## Reduced (1%) versus ambient (21%) oxygen in Toxoplasma gondii tachyzoites with wild-type TgPRO

Toxoplasma gondii tachyzoites carrying wild-type TgPRO, a CCCH-type zinc finger RNA-binding protein that helps parasites cope with oxidative stress, were grown in human fibroblasts for 40 h at 1% or 21% oxygen. Parasites were released from host cells and filtered before whole-proteome analysis, so the comparison shows how the parasite proteome responds to low oxygen.

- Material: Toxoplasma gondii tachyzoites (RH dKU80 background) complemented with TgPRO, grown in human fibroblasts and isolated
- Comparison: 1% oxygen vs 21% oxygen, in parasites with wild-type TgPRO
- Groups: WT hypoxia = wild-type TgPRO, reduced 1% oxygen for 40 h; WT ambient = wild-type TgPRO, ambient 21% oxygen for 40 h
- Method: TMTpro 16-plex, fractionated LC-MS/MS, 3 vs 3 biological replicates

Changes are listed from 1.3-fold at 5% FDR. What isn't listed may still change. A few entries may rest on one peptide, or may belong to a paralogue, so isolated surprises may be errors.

Of 5337 proteins compared, 220 were higher and 94 lower in “WT hypoxia” than in “WT ambient”.

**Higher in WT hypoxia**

| Symbol | Protein name | Factor |
| --- | --- | --- |
| TGGT1_295440 | Transmembrane protein | 3.6x |
| TGGT1_221400 | Uncharacterized protein | 2.9x |
| TGGT1_319360 | SAG-related sequence SRS17A | 2.6x |
| TGGT1_278390 | Toxoplasma gondii family A protein | 2.5x |
| TGGT1_222370 | SAG-related sequence SRS13 | 2.5x |
| TGGT1_315958 | radical SAM domain-containing protein | 2.5x |
| TGGT1_258690 | 5-aminolevulinic acid synthase domain-containing protein | 2.5x |
| TGGT1_320200 | SAG-related sequence SRS16A | 2.5x |
| TGGT1_241710 | Myosin heavy chain | 2.3x |
| TGGT1_312970 | C3H1-type domain-containing protein | 2.3x |
| TGGT1_309100 | Peroxin-3 | 2.2x |
| TGGT1_265230 | electron transfer flavoprotein-ubiquinone oxidoreductase | 2.2x |
| TGGT1_359770 | SAG-related sequence protein SRS22E | 2.1x |
| TGGT1_214190 | SAG-related sequence SRS46 | 2x |
| TGGT1_277230 | Uncharacterized protein | 2x |
| TGGT1_320230 | SAG-related sequence SRS15C | 1.9x |
| TGGT1_278090 | Toxoplasma gondii family A protein | 1.9x |
| TGGT1_237160 | Uncharacterized protein | 1.9x |
| TGGT1_318350 | Pumilio-family RNA binding repeat-containing protein | 1.9x |
| TGGT1_223550 | Transmembrane protein | 1.9x |
| TGGT1_201180A | Transmembrane protein | 1.9x |
| TGGT1_230980 | myosin I | 1.9x |
| TGGT1_222930 | NFACT RNA-binding domain-containing protein | 1.8x |
| TGGT1_278370 | Toxoplasma gondii family A protein | 1.8x |
| TGGT1_243790 | SAG-related sequence SRS33 | 1.8x |
| TGGT1_232400 | PAN domain-containing protein | 1.8x |
| TGGT1_216190 | Uncharacterized protein | 1.8x |
| TGGT1_213940 | CHCH domain-containing protein | 1.8x |
| TGGT1_312160 | Uncharacterized protein | 1.8x |
| TGGT1_286470 | AGC kinase | 1.8x |
| TGGT1_275980 | coenzyme q (ubiquinone) biosynthesis protein coq4 protein | 1.8x |
| TGGT1_310710 | small ribosomal subunit Rsm22 protein | 1.7x |
| TGGT1_231100 | Transmembrane protein | 1.7x |
| TGGT1_200240 | microneme protein MIC17B | 1.7x |
| TGGT1_273120 | SAG-related sequence SRS30C | 1.7x |
| TGGT1_233490 | Uncharacterized protein | 1.7x |
| TGGT1_213460 | Uncharacterized protein | 1.7x |
| TGGT1_225555 | Transmembrane protein | 1.7x |
| TGGT1_408760 | toxoplasma gondii family A protein | 1.7x |
| TGGT1_237200 | sphingolipid delta 4 desaturase/c-4 hydroxylase protein des2 family protein | 1.7x |
| TGGT1_267130 | SAG-related sequence SRS38A | 1.7x |
| TGGT1_213810 | iron-sulfur cluster protein ISCA | 1.7x |
| TGGT1_315740 | SAG-related sequence SRS54 | 1.7x |
| TGGT1_264740 | Transmembrane protein | 1.7x |
| TGGT1_288000 | Bacterial alpha-2-macroglobulin MG10 domain-containing protein | 1.6x |
| TGGT1_294330 | EGF family domain-containing protein | 1.6x |
| TGGT1_257160 | Uncharacterized protein | 1.6x |
| TGGT1_264040 | Uncharacterized protein | 1.6x |
| TGGT1_286530 | Transmembrane protein | 1.6x |
| TGGT1_294902 | Uncharacterized protein | 1.6x |
| TGGT1_265360 | HotDog ACOT-type domain-containing protein | 1.6x |
| TGGT1_222150 | Uncharacterized protein | 1.6x |
| TGGT1_278365 | Toxoplasma gondii family A protein | 1.6x |
| TGGT1_247770 | Transmembrane protein | 1.6x |
| TGGT1_208850 | SAG-related sequence SRS11 | 1.6x |
| TGGT1_316255 | Uncharacterized protein | 1.6x |
| TGGT1_234930 | SAG-related sequence SRS43 | 1.6x |
| TGGT1_242840 | membrane protein | 1.6x |
| TGGT1_201240 | Proteophosphoglycan 5, related protein | 1.6x |
| TGGT1_299900 | Uncharacterized protein | 1.6x |
| TGGT1_214320 | facilitative glucose transporter GT1 | 1.6x |
| TGGT1_215910 | Bacterial alpha-2-macroglobulin MG10 domain-containing protein | 1.6x |
| TGGT1_265370 | Uncharacterized protein | 1.6x |
| TGGT1_306670 | NADH-ubiquinone reductase complex 1 MLRQ subunit | 1.6x |
| TGGT1_215280 | succinate dehydrogenase | 1.6x |
| TGGT1_263630 | Transmembrane protein | 1.5x |
| TGGT1_309990 | Transmembrane protein | 1.5x |
| TGGT1_321480 | SAG-related sequence SRS12B | 1.5x |
| TGGT1_240255 | Transmembrane protein | 1.5x |
| TGGT1_262640 | Cg8 family protein | 1.5x |
| TGGT1_215520 | Uncharacterized protein | 1.5x |
| TGGT1_222180 | Uncharacterized protein | 1.5x |
| TGGT1_304670 | leucine rich repeat-containing protein | 1.5x |
| TGGT1_253370 | Transmembrane protein | 1.5x |
| TGGT1_202930 | Uncharacterized protein | 1.5x |
| TGGT1_310470 | putative cytochrome C oxidase subunit IIb | 1.5x |
| TGGT1_267680 | microneme protein MIC12 | 1.5x |
| TGGT1_228180 | putative cytochrome C oxidase assembly factor COX15 | 1.5x |
| TGGT1_226590 | putative cytochrome C oxidase subunit IIa | 1.5x |
| TGGT1_300350 | cysteine desulfurase/selenocysteine lyase family PLP dependent transferase superfamily protein | 1.5x |
| TGGT1_309760 | Uncharacterized protein | 1.5x |
| TGGT1_286070 | Cytochrome C family oxidase assembly protein PET191 | 1.5x |
| TGGT1_294310 | Uncharacterized protein | 1.5x |
| TGGT1_214370 | Uncharacterized protein | 1.5x |
| TGGT1_297810 | Uncharacterized protein | 1.5x |
| TGGT1_411430 | rhoptry protein ROP5 | 1.5x |
| TGGT1_257980 | ribosome recycling factor protein | 1.5x |
| TGGT1_257780 | Transmembrane protein | 1.5x |
| TGGT1_242570 | Uncharacterized protein | 1.5x |
| TGGT1_233450 | SAG-related sequence SRS29A | 1.5x |
| TGGT1_226010 | pterin-4-alpha-carbinolamine dehydratase | 1.5x |
| TGGT1_247960 | Uncharacterized protein | 1.5x |
| TGGT1_278170 | Transmembrane protein | 1.5x |
| TGGT1_236510 | GAF domain-containing protein | 1.5x |
| TGGT1_215360 | Transmembrane protein | 1.5x |
| TGGT1_230170 | Uncharacterized protein | 1.5x |
| TGGT1_261400 | Transmembrane protein | 1.5x |
| TGGT1_301250 | Uncharacterized protein | 1.5x |
| TGGT1_225250 | putative LSU ribosomal protein L14P | 1.5x |
| TGGT1_314920 | Uncharacterized protein | 1.5x |
| TGGT1_288320 | adenylate kinase | 1.5x |
| TGGT1_220150 | putative 50S ribosomal protein L16 | 1.5x |
| TGGT1_320005 | Uncharacterized protein | 1.5x |
| TGGT1_234980 | Uncharacterized protein | 1.5x |
| TGGT1_247740 | TrmA family RNA methyltransferase | 1.5x |
| TGGT1_231120 | putative ribosomal protein S11 | 1.5x |
| TGGT1_273060 | putative ribosomal protein S17 | 1.5x |
| TGGT1_232270 | histidine acid phosphatase superfamily protein | 1.4x |
| TGGT1_248660 | Uncharacterized protein | 1.4x |
| TGGT1_315750 | Uncharacterized protein | 1.4x |
| TGGT1_213067 | Transmembrane protein | 1.4x |
| TGGT1_310420 | Uncharacterized protein | 1.4x |
| TGGT1_209260 | putative cytochrome c oxidase subunit | 1.4x |
| TGGT1_212930 | NifU family domain-containing protein | 1.4x |
| TGGT1_221510 | Uncharacterized protein | 1.4x |
| TGGT1_217530 | Transmembrane protein | 1.4x |
| TGGT1_283780 | glucose-6-phosphate isomerase GPI | 1.4x |
| TGGT1_240780 | Transmembrane protein | 1.4x |
| TGGT1_208370 | putative myosin heavy chain | 1.4x |
| TGGT1_251540 | dense granule protein GRA9 | 1.4x |
| TGGT1_285860 | SAG-related sequence SRS20C | 1.4x |
| TGGT1_248490 | Uncharacterized protein | 1.4x |
| TGGT1_315910 | Uncharacterized protein | 1.4x |
| TGGT1_252870 | Uncharacterized protein | 1.4x |
| TGGT1_229920 | Transmembrane protein | 1.4x |
| TGGT1_292120 | membrane occupation and recognition nexus protein MORN2 | 1.4x |
| TGGT1_283820 | glycine cleavage T-protein (aminomethyl transferase) domain-containing protein | 1.4x |
| TGGT1_225120 | Uncharacterized protein | 1.4x |
| TGGT1_311040 | Uncharacterized protein | 1.4x |
| TGGT1_202960 | glycine cleavage H-protein | 1.4x |
| TGGT1_202080 | RAP domain-containing protein | 1.4x |
| TGGT1_268176 | Uncharacterized protein | 1.4x |
| TGGT1_278510 | protein phosphatase 2C domain-containing protein | 1.4x |
| TGGT1_203060 | tRNA/rRNA methyltransferase SpoU type domain-containing protein | 1.4x |
| TGGT1_215990 | putative helicase | 1.4x |
| TGGT1_200310 | Transmembrane protein | 1.4x |
| TGGT1_312950 | Transmembrane protein | 1.4x |
| TGGT1_312680 | putative 60S ribosomal protein L27 | 1.4x |
| TGGT1_243930 | Uncharacterized protein | 1.4x |
| TGGT1_277090 | carrier superfamily protein | 1.4x |
| TGGT1_245490 | microneme protein MIC8 | 1.4x |
| TGGT1_253830 | Uncharacterized protein | 1.4x |
| TGGT1_300130 | apical membrane antigen 1 domain-containing protein | 1.4x |
| TGGT1_244270 | ATP-binding cassette G family transporter ABCG87 | 1.4x |
| TGGT1_232540 | FAD binding domain-containing protein | 1.4x |
| TGGT1_318525 | Uncharacterized protein | 1.4x |
| TGGT1_246000 | large subunit ribosomal protein IMG2 | 1.4x |
| TGGT1_240890 | 6-phosphofructokinase | 1.4x |
| TGGT1_238950 | putative fatty acyl-CoA desaturase | 1.4x |
| TGGT1_214750 | RAP domain-containing protein | 1.4x |
| TGGT1_310500 | Uncharacterized protein | 1.4x |
| TGGT1_259700 | Transmembrane protein | 1.4x |
| TGGT1_318750 | deoxyribose-phosphate aldolase | 1.4x |
| TGGT1_239087 | Uncharacterized protein | 1.4x |
| TGGT1_225810 | BIR protein | 1.4x |
| TGGT1_307610 | putative elongation factor TS | 1.4x |
| TGGT1_218490 | Uncharacterized protein | 1.4x |
| TGGT1_263550 | putative 39S ribosomal protein L47, mitochondrial precursor | 1.4x |
| TGGT1_300030 | Uncharacterized protein | 1.4x |
| TGGT1_276930 | Immune mapped protein 2 N-terminal domain-containing protein | 1.4x |
| TGGT1_252480 | Uncharacterized protein | 1.4x |
| TGGT1_295690 | ubiquinone/menaquinone biosynthesis methyltransferase subfamily protein | 1.3x |
| TGGT1_227830 | putative mitochondrial inner membrane translocase TIM44 | 1.3x |
| TGGT1_216460 | Transmembrane protein | 1.3x |
| TGGT1_272670 | peptidase family M3 protein | 1.3x |
| TGGT1_217930 | Uncharacterized protein | 1.3x |
| TGGT1_267340 | Uncharacterized protein | 1.3x |
| TGGT1_249490 | Uncharacterized protein | 1.3x |
| TGGT1_225240 | putative 50S ribosomal protein L13 | 1.3x |
| TGGT1_254400 | putative LSU ribosomal protein L2P | 1.3x |
| TGGT1_315310 | Uncharacterized protein | 1.3x |
| TGGT1_217688 | Uncharacterized protein | 1.3x |
| TGGT1_278160 | vesicle transport v-snare protein | 1.3x |
| TGGT1_259850 | RRM domain-containing protein | 1.3x |
| TGGT1_305260 | Serine aminopeptidase S33 domain-containing protein | 1.3x |
| TGGT1_273110 | SAG-related sequence SRS30D | 1.3x |
| TGGT1_264600 | Transmembrane protein | 1.3x |
| TGGT1_310220 | Guanylate-binding protein | 1.3x |
| TGGT1_307010 | histone lysine demethylase JMJC1/KDM5D/JARID1D | 1.3x |
| TGGT1_271920 | Uncharacterized protein | 1.3x |
| TGGT1_226420 | peptidase family M3 protein | 1.3x |
| TGGT1_308020 | SAG-related sequence SRS57 | 1.3x |
| TGGT1_246530 | phospholipase D active site domain-containing protein | 1.3x |
| TGGT1_263680 | Uncharacterized protein | 1.3x |
| TGGT1_225720 | Uncharacterized protein | 1.3x |
| TGGT1_213520 | peptidase M20D, amidohydrolase | 1.3x |
| TGGT1_213420 | RAP domain-containing protein | 1.3x |
| TGGT1_462963 | AP2 domain-containing protein | 1.3x |
| TGGT1_218770 | carrier superfamily protein | 1.3x |
| TGGT1_290460 | RAP domain-containing protein | 1.3x |
| TGGT1_297890 | Uncharacterized protein | 1.3x |
| TGGT1_211890 | RAP domain-containing protein | 1.3x |
| TGGT1_289180 | putative thioredoxin family redox-active protein | 1.3x |
| TGGT1_236520 | Uncharacterized protein | 1.3x |
| TGGT1_246010 | Alpha/beta hydrolase family protein | 1.3x |
| TGGT1_246600 | ABC1 family protein | 1.3x |
| TGGT1_312480 | putative uracil phosphoribosyltransferase FUR1 | 1.3x |
| TGGT1_311510 | eIF2 kinase IF2K-B | 1.3x |
| TGGT1_290340 | HEAT repeat-containing protein | 1.3x |
| TGGT1_290300 | Phosphatidylethanolamine-binding protein | 1.3x |
| TGGT1_212760 | Uncharacterized protein | 1.3x |
| TGGT1_249702 | putative MC family transporter | 1.3x |
| TGGT1_242010 | glucose inhibited division protein A subfamily protein | 1.3x |
| TGGT1_245730 | phosphatidylinositol-4-phosphate 5-Kinase | 1.3x |
| TGGT1_297470 | putative myosin light chain 2 | 1.3x |
| TGGT1_260870 | zinc finger cdgsh type protein | 1.3x |
| TGGT1_207020 | Uncharacterized protein | 1.3x |
| TGGT1_265500 | chloride transporter, chloride channel (ClC) family protein | 1.3x |
| TGGT1_289960 | Transmembrane protein | 1.3x |
| TGGT1_297900 | Uncharacterized protein | 1.3x |
| TGGT1_273050 | Uncharacterized protein | 1.3x |
| TGGT1_270200 | Transmembrane protein | 1.3x |
| TGGT1_248260 | Transmembrane protein | 1.3x |
| TGGT1_255715 | Uncharacterized protein | 1.3x |
| TGGT1_260140 | phosphomannose isomerase type I protein | 1.3x |
| TGGT1_290650 | Uncharacterized protein | 1.3x |
| TGGT1_313140 | isocitrate dehydrogenase | 1.3x |
| TGGT1_246060 | DNA-dependent RNA polymerase | 1.3x |
| TGGT1_285272 | FAS1 domain-containing protein | 1.3x |
| TGGT1_208842 | DEAD/DEAH box helicase domain-containing protein | 1.3x |

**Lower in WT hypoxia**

| Gene name | Protein name | Factor |
| --- | --- | --- |
| TGGT1_261720 | metal cation transporter, ZIP family protein | 3.3x |
| TGGT1_260190 | microneme protein MIC13 | 2.8x |
| TGGT1_265870B | pantoate-beta-alanine ligase | 2.5x |
| TGGT1_242380 | fatty acid elongase | 2.4x |
| TGGT1_265870A | pantoate-beta-alanine ligase | 2.3x |
| TGGT1_250760 | pentatricopeptide repeat domain-containing protein | 2x |
| TGGT1_209985 | cAMP-dependent protein kinase | 2x |
| TGGT1_245570 | origin recognition complex subunit 2 protein | 2x |
| TGGT1_209090 | proteasome maturation factor ump1 protein | 1.9x |
| TGGT1_254060 | SAG-related sequence SRS14A | 1.9x |
| TGGT1_226890 | Uncharacterized protein | 1.8x |
| TGGT1_257510 | CDP-alcohol phosphatidyltransferase superfamily protein | 1.8x |
| TGGT1_261000 | MutS domain V domain-containing protein | 1.8x |
| TGGT1_290640 | putative DNA mismatch repair protein MSH6-1 | 1.8x |
| TGGT1_202010 | Uncharacterized protein | 1.7x |
| TGGT1_254090 | Cytochrome b5 heme-binding domain-containing protein | 1.7x |
| TGGT1_207820 | putative cell-cycle-associated protein kinase MAPK | 1.7x |
| TGGT1_316450 | longevity-assurance protein (LAG1) domain-containing protein | 1.7x |
| TGGT1_256880 | protein kinase domain-containing protein | 1.7x |
| TGGT1_281580 | putative PP2C | 1.7x |
| TGGT1_255510 | ankyrin repeat-containing protein | 1.7x |
| TGGT1_237480 | BRCA1 C Terminus (BRCT) domain-containing protein | 1.7x |
| TGGT1_237560 | iron-sulfur cluster protein ISCU | 1.6x |
| TGGT1_290980 | putative glycine C-acetyltransferase | 1.6x |
| TGGT1_410610 | Protein kinase domain-containing protein | 1.6x |
| TGGT1_212900 | Uncharacterized protein | 1.6x |
| TGGT1_224210 | C2 NT-type domain-containing protein | 1.6x |
| TGGT1_311100 | zinc finger (CCCH type) motif-containing protein | 1.6x |
| TGGT1_313910 | RNA recognition motif 2 protein | 1.6x |
| TGGT1_257750 | homocysteine s-methyltransferase domain-containing protein | 1.6x |
| TGGT1_292110 | formate/nitrite transporter protein | 1.6x |
| TGGT1_245432 | Uncharacterized protein | 1.6x |
| TGGT1_251630 | Vacuolar zinc transporter TgZnT | 1.6x |
| TGGT1_258100 | TPR repeat region protein | 1.5x |
| TGGT1_264770 | Uncharacterized protein | 1.5x |
| TGGT1_294840 | zinc finger (CCCH type) motif-containing protein | 1.5x |
| TGGT1_260640 | autophagy protein apg9 protein | 1.5x |
| TGGT1_300040 | ubiquitin-conjugating enzyme subfamily protein | 1.5x |
| TGGT1_289980 | HAD hydrolase, family IIA protein | 1.5x |
| TGGT1_235370 | Protein kinase domain-containing protein | 1.5x |
| TGGT1_281510 | putative ribonuclease H1 large subunit | 1.5x |
| TGGT1_253790 | zinc finger (CCCH type) motif-containing protein | 1.5x |
| TGGT1_289050 | putative FIKK kinase | 1.5x |
| TGGT1_234530 | Transmembrane protein | 1.5x |
| TGGT1_208580 | putative DNA ligase 1 | 1.4x |
| TGGT1_319540 | EF-hand domain-containing protein | 1.4x |
| TGGT1_232550 | Uncharacterized protein | 1.4x |
| TGGT1_269000 | ABC transporter family protein | 1.4x |
| TGGT1_261670 | ribonuclease H1/H2 small subunit protein | 1.4x |
| TGGT1_248990 | Prenylcysteine lyase domain-containing protein | 1.4x |
| TGGT1_275430 | Uncharacterized protein | 1.4x |
| TGGT1_242810 | Uncharacterized protein | 1.4x |
| TGGT1_306190 | Uncharacterized protein | 1.4x |
| TGGT1_301180 | SAG-related sequence SRS19F | 1.4x |
| TGGT1_310280 | Phosphoethanolamine-cytidyltransferase | 1.4x |
| TGGT1_281900 | SET domain containing lysine methyltransferase KMTox | 1.4x |
| TGGT1_226020 | transporter, major facilitator family protein | 1.4x |
| TGGT1_224460 | putative aminopeptidase n | 1.4x |
| TGGT1_312500 | WDHD1/CFT4 second beta-propeller domain-containing protein | 1.4x |
| TGGT1_308050 | thioredoxin domain-containing protein | 1.4x |
| TGGT1_294640 | ribonucleoside-diphosphate reductase large chain | 1.4x |
| TGGT1_234280 | AMP deaminase | 1.4x |
| TGGT1_209100 | PUB domain-containing protein | 1.4x |
| TGGT1_288380 | heat shock protein HSP90 | 1.4x |
| TGGT1_273540 | putative phosphatidylserine synthase | 1.4x |
| TGGT1_203170 | OB-fold nucleic acid binding domain-containing protein | 1.4x |
| TGGT1_297360 | Uncharacterized protein | 1.4x |
| TGGT1_238110 | replication factor a protein 3 protein | 1.3x |
| TGGT1_254690 | phospholipase/carboxylesterase | 1.3x |
| TGGT1_217030 | Uncharacterized protein | 1.3x |
| TGGT1_247015 | Uncharacterized protein | 1.3x |
| TGGT1_223840 | putative ATP-citrate lyase | 1.3x |
| TGGT1_278740 | diaminopimelate decarboxylase | 1.3x |
| TGGT1_232250 | catalase | 1.3x |
| TGGT1_236860 | haloacid dehalogenase family hydrolase domain-containing protein | 1.3x |
| TGGT1_313760 | RING-type domain-containing protein | 1.3x |
| TGGT1_261230 | ankyrin repeat-containing protein | 1.3x |
| TGGT1_288920 | ATP-binding cassette G family transporter ABCG96 | 1.3x |
| TGGT1_222020 | phosphoglycerate kinase PGKII | 1.3x |
| TGGT1_255210 | ATPase, AAA family protein | 1.3x |
| TGGT1_290190 | SPT2 chromatin | 1.3x |
| TGGT1_276980 | Transmembrane protein | 1.3x |
| TGGT1_232150 | Uncharacterized protein | 1.3x |
| TGGT1_278280 | WD domain, G-beta repeat-containing protein | 1.3x |
| TGGT1_232220 | SWIB/MDM2 domain-containing protein | 1.3x |
| TGGT1_306455 | Transmembrane protein | 1.3x |
| TGGT1_313150 | DUF89/Fructose bisphosphatase | 1.3x |
| TGGT1_223420 | DnaJ domain-containing protein | 1.3x |
| TGGT1_255400 | Transmembrane protein | 1.3x |
| TGGT1_254910 | Uncharacterized protein | 1.3x |
| TGGT1_217700 | AP2 domain transcription factor AP2XII-2 | 1.3x |
| TGGT1_320110 | proliferating cell nuclear antigen PCNA2 | 1.3x |
| TGGT1_230570 | transporter, major facilitator family protein | 1.3x |
| TGGT1_209108 | Uncharacterized protein | 1.3x |

At 1% oxygen, several SAG-related surface antigens, a 5-aminolevulinic acid synthase-domain protein of heme synthesis, electron transfer flavoprotein-ubiquinone oxidoreductase and peroxin-3 rise. Decreases include a ZIP-family metal transporter, pantoate-beta-alanine ligase, ISCU, and DNA replication and repair proteins such as ORC2 and MSH6, which may partly reflect altered parasite growth.